## TMEM230, Transmembrane protein 230 in Homo sapiens (entries 1 to 196 of 392)

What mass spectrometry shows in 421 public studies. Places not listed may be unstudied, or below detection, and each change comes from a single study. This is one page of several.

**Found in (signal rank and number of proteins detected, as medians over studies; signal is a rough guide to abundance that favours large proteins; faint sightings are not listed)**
* differentiated neural progenitor cells: #840 of 5900 (1 study)
* LX-2 cells: #1000 of 7300 (2 studies, 880 to 1200)
* IMR-90 cells: #1300 of 7500 (1 study)
* SK-N-BE(2) cells: #1400 of 7600 (1 study)
* Merkel cell carcinoma xenograft tumor (Homo sapiens with Mus musculus): #1800 of 11000 (1 study)
* PSN1 cells: #1800 of 8900 (1 study)
* SK-MEL-147 cells: #1700 of 8000 (1 study)
* SK-MEL-2 cells: #1800 of 8000 (1 study)
* iPSC-derived retinal pigment epithelium: #1800 of 7600 (1 study)
* 451Lu cells: #1300 of 4000 (1 study)
* exocrine pancreas: #1600 of 5800 (2 studies, 960 to 2300)
* BE(2)-C cells: #1900 of 7400 (1 study)
* Hs 578T cells: #1700 of 5800 (1 study)
* NCI-H1975 cells: #2000 of 7900 (1 study)
* HEK293 Flp-In cells: #2300 of 8400 (1 study)
* bile duct: #1800 of 4600 (1 study)
* NCI-H2030 cells: #2400 of 7900 (1 study)
* LNCaP AI cells: #2200 of 6700 (1 study)
* KCNR cells: #2500 of 8700 (1 study)
* T-REx-293 cells: #2600 of 8900 (1 study)
* CD4+ CAR-T cells: #2000 of 5100 (1 study)
* Panc-1 cells: #2300 of 6600 (5 studies, 1800 to 4000)
* Mast97 cells: #2600 of 8700 (1 study)
* MKN45 cells: #1400 of 2400 (1 study)
* H1299 cells: #2400 of 7300 (3 studies, 2400 to 4400)
* NB1 cells: #2600 of 8300 (2 studies, 1700 to 3500)
* medulloblastoma tumor: #2600 of 8300 (1 study)
* pericytes (Homo sapiens with Human immunodeficiency virus 1 with Severe acute respiratory syndrome coronavirus 2): #2300 of 6500 (1 study)
* iPSC-derived dopaminergic neurons: #2700 of 8800 (1 study)
* A431 cells: #2600 of 7900 (1 study)
* PC-3 cells: #2500 of 6900 (7 studies, 710 to 3200)
* astrocytes (Homo sapiens with Human immunodeficiency virus 1 with Severe acute respiratory syndrome coronavirus 2): #2200 of 5600 (1 study)
* pericytes (Homo sapiens with Severe acute respiratory syndrome coronavirus 2): #2400 of 6500 (1 study)
* MAST109 cells: #2800 of 8700 (1 study)
* pericytes: #2400 of 6500 (1 study)
* OMM2.3 cells: #1700 of 3300 (1 study)
* astrocytes (Homo sapiens with Severe acute respiratory syndrome coronavirus 2): #2300 of 5600 (1 study)
* JHOC-5 cells: #2500 of 6900 (2 studies, 2400 to 2700)
* NUGC-4 cells: #1500 of 2300 (1 study)
* AC16 cells: #2500 of 6500 (2 studies, 1800 to 3200)
* astrocytes: #2100 of 4800 (2 studies, 1800 to 2500)
* melanoma: #2700 of 7300 (3 studies, 2500 to 5000)
* HFE145 cells: #1500 of 2400 (1 study)
* articular chondrocytes: #2700 of 7200 (1 study)
* umbilical vein endothelial cells: #2400 of 5900 (3 studies, 2300 to 4100)
* SK-MEL-28 cells: #3300 of 11000 (1 study)
* macrophages: #2000 of 3900 (1 study)
* telencephalic organoids: #2400 of 5900 (1 study)
* Flp-In 293 cells: #2800 of 7700 (1 study)
* HCT-15 cells: #2500 of 5900 (2 studies, 2300 to 2600)
* liver: #2200 of 4800 (6 studies, 1600 to 2900)
* iPSC-derived midbrain dopaminergic neurons: #2700 of 6800 (2 studies, 1200 to 4100)
* CaOV3 cells: #2300 of 5000 (1 study)
* skeletal muscle: #1800 of 3000 (3 studies, 1200 to 2400)
* pancreatic islets: #2700 of 6900 (1 study)
* primary hepatocytes: #2400 of 5400 (2 studies, 2200 to 2700)
* RCC4 cells: #2600 of 6300 (1 study)
* cerebral organoids: #2900 of 7500 (3 studies, 2300 to 4300)
* rectal cancer: #2100 of 4000 (1 study)
* SW480 cells: #2800 of 7200 (4 studies, 810 to 5600)
* dermal microvascular endothelial cells: #2700 of 6700 (2 studies, 2300 to 3200)
* TT cells: #3000 of 8100 (1 study)
* CD4+ T cells: #3000 of 7700 (1 study)
* ovarian tumor: #3100 of 8100 (2 studies)
* SW620 cells: #2900 of 7200 (2 studies, 2200 to 3600)
* dermal fibroblasts: #2600 of 5800 (5 studies, 1700 to 3200)
* pluripotent stem cells: #2600 of 5600 (1 study)
* skin tumor: #2800 of 6500 (1 study)
* coronary artery smooth muscle cells: #2200 of 3800 (1 study)
* Ishikawa cells: #2900 of 6800 (1 study)
* SH-SY5Y cells: #3100 of 7500 (11 studies, middle half 2100 to 3600)
* SNU-C5 cells: #3200 of 8000 (1 study)
* colorectal adenoma: #2600 of 5200 (2 studies, 2000 to 3100)
* Jurkat cells: #3100 of 7500 (7 studies, 930 to 4900)
* bone marrow plasma cells: #1900 of 2800 (1 study)
* iPSC-derived neurons: #3200 of 8100 (3 studies, 2700 to 5600)
* OVSAHO cells: #2500 of 5000 (1 study)
* synovial fibroblasts: #2300 of 4100 (2 studies, 1400 to 3200)
* HT-1080 cells: #3300 of 8200 (3 studies, 1700 to 3600)
* CD8+ CAR-T cells: #2900 of 6400 (1 study)
* craniopharyngioma: #2600 of 5300 (1 study)
* EBC-1 cells: #3100 of 7100 (1 study)
* HepG2 cells: #3100 of 7200 (15 studies, middle half 2400 to 3800)
* iPSC-derived midbrain progenitor cells: #3000 of 6700 (1 study)
* cardiac fibroblasts: #2300 of 3900 (1 study)
* 1BR3-hTERT cells: #3200 of 7400 (1 study)
* BLM cells: #3300 of 7700 (1 study)
* U2OS cells: #3200 of 7500 (6 studies, 2600 to 4900)
* LPS141 cells: #3400 of 8200 (1 study)
* A673 cells: #2900 of 5900 (2 studies, 2400 to 3400)
* breast: #2900 of 5900 (1 study)
* SNU-C5 cells (Homo sapiens with Escherichia coli): #3600 of 9100 (1 study)
* T47D cells: #3100 of 6900 (1 study)
* Huh7 cells (Homo sapiens with SARS coronavirus): #3000 of 6500 (1 study)
* H441 cells: #3300 of 7600 (3 studies, 2100 to 3600)
* DU145 cells: #3000 of 6200 (2 studies, 1900 to 4100)
* ES-2 cells: #2700 of 4800 (1 study)
* colorectal tumor: #3900 of 10000 (1 study)
* AML cells: #3000 of 6200 (2 studies, 2800 to 3300)
* A375 cells: #3000 of 6000 (9 studies, middle half 2700 to 3800)
* H460 cells: #3200 of 6500 (1 study)
* hepatocytes: #2600 of 4500 (1 study)
* A549 cells: #3300 of 7100 (18 studies, middle half 2300 to 3700)
* LS174T cells: #3000 of 6000 (1 study)
* lung adenocarcinoma cells: #3300 of 7100 (2 studies, 2500 to 4200)
* proximal tubular epithelial cells: #3200 of 6400 (1 study)
* induced pluripotent stem cells: #3500 of 7900 (8 studies, middle half 3100 to 4100)
* DLD-1 cells: #3800 of 9300 (2 studies, 3200 to 4500)
* bone marrow mesenchymal stromal cells: #2800 of 4800 (2 studies, 2300 to 3300)
* MDA-MB-231 cells: #3200 of 6400 (13 studies, middle half 2900 to 3500)
* Calu-3 cells: #3400 of 7400 (2 studies, 2900 to 4000)
* prostate cancer cells: #3700 of 8400 (2 studies, 3600 to 3700)
* MOLT-4 cells: #3100 of 6100 (1 study)
* A549-ACE2 cells (Homo sapiens with Severe acute respiratory syndrome-related coronavirus): #2800 of 4800 (1 study)
* T cells: #2900 of 5100 (1 study)
* HEK293 cells: #3400 of 7100 (19 studies, middle half 2200 to 4200)
* medulloblastoma: #3600 of 7700 (2 studies, 2600 to 4600)
* A549-hACE2 cells: #3400 of 6700 (1 study)
* foreskin fibroblasts: #2800 of 4800 (1 study)
* A375R cells: #3100 of 5600 (1 study)
* RPMI-8226 cells: #3300 of 6200 (2 studies, 2700 to 3800)
* THP-1 macrophages: #3100 of 5500 (2 studies, 2600 to 3600)
* fibroblasts (Homo sapiens with human cytomegalovirus): #3400 of 6600 (1 study)
* HMC3 cells: #3800 of 8100 (2 studies, 2800 to 4700)
* iPSC-derived macrophages: #2600 of 3700 (1 study)
* osteosarcoma cells: #3500 of 7100 (1 study)
* MIA PaCa-2 cells: #3500 of 6800 (3 studies, 2700 to 4200)
* LNCaP cells: #3400 of 6400 (4 studies, 3200 to 4800)
* breast tumor: #3200 of 5700 (2 studies, 2800 to 3600)
* VCaP cells: #3400 of 6300 (2 studies, 2200 to 4600)
* iPSC-derived astrocytes: #3500 of 6800 (4 studies, 2900 to 4900)
* COR-L24 cells: #3900 of 8500 (1 study)
* A549 cells (Homo sapiens with Simian adenovirus Y25 with Severe acute respiratory syndrome coronavirus 2): #3400 of 6400 (1 study)
* ARPE-19 cells: #3900 of 8300 (1 study)
* renal proximal tubular epithelial cells (Homo sapiens with BK polyomavirus): #3700 of 7500 (1 study)
* Huh7 cells (Homo sapiens with MERS coronavirus): #3600 of 6900 (1 study)
* HT-29 cells: #4100 of 9100 (3 studies, 2100 to 5300)
* microglia: #3700 of 7200 (1 study)
* MEL202 R625G-DEG cells: #3900 of 7900 (1 study)
* 1321N1 cells: #4500 of 11000 (1 study)
* A549-hACE2 cells (Homo sapiens with Severe acute respiratory syndrome coronavirus 2): #3600 of 6700 (1 study)
* liver metastasis: #3600 of 7000 (1 study)
* BT-20 cells: #3900 of 8100 (1 study)
* hTERT RPE-1 cells: #3700 of 7100 (1 study)
* mobilized peripheral blood CD34+ cells: #4000 of 8300 (1 study)
* NCI-H660 cells: #4300 of 9500 (1 study)
* valve interstitial cells: #3800 of 7600 (1 study)
* leukemic stem/progenitor cells: #3900 of 7800 (1 study)
* fibroblasts: #3800 of 7500 (2 studies, 2600 to 5000)
* RKO cells: #3800 of 7300 (3 studies, 3200 to 4600)
* SUM159PT cells: #3800 of 7200 (1 study)
* MCF10A cells: #3800 of 7200 (3 studies, 3200 to 4400)
* thoracic aorta: #3700 of 6800 (1 study)
* SK-OV-3 cells: #3100 of 4900 (2 studies, 3000 to 3300)
* Huh7 cells: #4000 of 7600 (7 studies, 1200 to 6800)
* A549-ACE2 cells: #3600 of 6300 (1 study)
* ME-1 cells: #3500 of 5800 (1 study)
* neural progenitor cells: #3700 of 6500 (2 studies, 3100 to 4300)
* JJN-3 cells: #4200 of 8400 (1 study)
* PNT1A cells: #3300 of 5300 (1 study)
* gastric cancer cell lines: #4000 of 7500 (1 study)
* MV4-11 cells: #3900 of 7400 (3 studies, 1800 to 4600)
* renal proximal tubular epithelial cells: #4000 of 7500 (1 study)
* AGS cells: #3700 of 6500 (2 studies, 3600 to 3800)
* aortic endothelial cells: #4300 of 8600 (1 study)
* SW1463 cells: #4300 of 8600 (1 study)
* giant cell tumor of bone cells: #3900 of 7000 (1 study)
* blood outgrowth endothelial cells: #4200 of 8300 (1 study)
* MCF-7 cells: #4100 of 7800 (8 studies, middle half 3400 to 5000)
* neural stem cells: #4300 of 8400 (2 studies, 4100 to 4400)
* cancer-associated fibroblasts: #3700 of 6400 (1 study)
* temporal cortex: #3400 of 5300 (1 study)
* HFFF2 cells: #3800 of 6700 (1 study)
* RD cells: #4100 of 7700 (2 studies, 3400 to 4800)
* bone marrow mesenchymal stem cells: #4000 of 7100 (1 study)
* cancer cell lines: #3800 of 6600 (1 study)
* coronary artery endothelial cells: #3300 of 4800 (1 study)
* myocardium: #3700 of 6000 (1 study)
* Huh7 cells (Homo sapiens with Severe acute respiratory syndrome coronavirus 2): #4100 of 7600 (1 study)
* HFFF2 cells (Homo sapiens with Human betaherpesvirus 5): #3900 of 6800 (1 study)
* IGROV1 cells: #3400 of 5200 (1 study)
* endothelial colony forming cells: #4400 of 8300 (1 study)
* HAP1 cells: #4100 of 7200 (8 studies, middle half 4000 to 4100)
* head and neck squamous cell carcinoma tumor: #4600 of 9200 (1 study)
* hippocampus: #3300 of 4800 (1 study)
* HEK293T cells: #4100 of 7200 (9 studies, middle half 3500 to 4800)
* sperm: #4000 of 6800 (2 studies, 3200 to 4700)
* embryoid bodies: #4800 of 9500 (1 study)
* iPSC-derived astrocytes (Homo sapiens with JC polyomavirus): #4200 of 7600 (1 study)
* induced neurons: #4400 of 8100 (2 studies, 4200 to 4600)
* prostate cancer organoids: #4100 of 7100 (1 study)
* BT-549 cells: #4200 of 7200 (2 studies, 3200 to 5200)
* HCT116 cells: #4200 of 7200 (9 studies, middle half 2700 to 5100)
* GAMG cells: #4100 of 7000 (2 studies, 3800 to 4400)
* EA.hy926 cells: #4400 of 7900 (2 studies, 3500 to 5300)
* iPSC-derived neuronal cells: #4300 of 7600 (1 study)